**RAD50-interacting protein 1 (Rint1), Rattus norvegicus**

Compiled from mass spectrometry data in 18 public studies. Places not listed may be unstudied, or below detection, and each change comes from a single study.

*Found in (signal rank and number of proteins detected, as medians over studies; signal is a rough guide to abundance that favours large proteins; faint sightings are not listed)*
  cultured neuronal cells	no. 1200 of 6300 (1 study)
  R28 cells	no. 1600 of 4200 (1 study)
  prostate	no. 1900 of 3900 (1 study)
  cerebellum molecular layer	no. 2400 of 5100 (1 study)
  spermatids	no. 2500 of 4200 (1 study)
  spermatocytes	no. 2500 of 4300 (1 study)
  liver	no. 2800 of 5200 (2 studies, 2200 to 3500)
  bone marrow mesenchymal stromal cells	no. 3600 of 7300 (1 study)
  cerebellar white matter	no. 3200 of 4900 (1 study)
  frontal cortex	no. 3700 of 6700 (1 study)
  neurointermediate lobe of pituitary	no. 3900 of 7400 (2 studies, 3600 to 4200)
  INS-1E cells	no. 4900 of 10000 (1 study)
  hippocampus	no. 4600 of 8500 (2 studies, 4500 to 4600)
  heart	no. 4100 of 6700 (1 study)
  primitive heart tube	no. 4500 of 7100 (1 study)
  glomerulus	no. 4200 of 6200 (1 study)
  heart primordium	no. 4600 of 7200 (1 study)

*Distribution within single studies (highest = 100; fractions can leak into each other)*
  fractions of INS-1E cells: membranes 100, whole 38, nucleus 18

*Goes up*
  thapsigargin 200 nM (24 h) vs untreated, in rat INS-1E insulinoma cells: 2.6-fold (n=2)

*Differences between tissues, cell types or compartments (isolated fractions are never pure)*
  membrane fraction vs total lysate, in Rattus norvegicus INS-1E cells: 2-fold higher (n=3)
  nucleus vs total lysate, in Rattus norvegicus INS-1E cells: 2.2-fold lower (n=3)